Title: 2,3-bisphosphoglycerate-independent phosphoglycerate mutase (gpmI) in Bacteroides thetaiotaomicron [Q8A287]

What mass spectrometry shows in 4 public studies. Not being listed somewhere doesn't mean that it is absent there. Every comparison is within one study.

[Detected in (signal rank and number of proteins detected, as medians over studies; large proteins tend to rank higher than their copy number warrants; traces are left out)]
cultured cells (Bacteroides thetaiotaomicron with Agathobacter rectalis)  #82 of 2000 (1 study)
cultured cells  #130 of 1900 (4 studies, 69 to 220)

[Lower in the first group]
egg-white protein vs glucose as sole carbon source, in Bacteroides thetaiotaomicron VPI-5482 cultures in minimal medium: 2.2× (n=3)
mucin vs glucose as sole carbon source, in Bacteroides thetaiotaomicron VPI-5482 cultures in minimal medium: 2× (n=3)
soy protein vs glucose as sole carbon source, in Bacteroides thetaiotaomicron VPI-5482 cultures in minimal medium: 1.7× (n=3)
rokA (glucokinase) deletion vs wild type, in whole cells of Bacteroides thetaiotaomicron VPI-5482: 1.6× (n=5)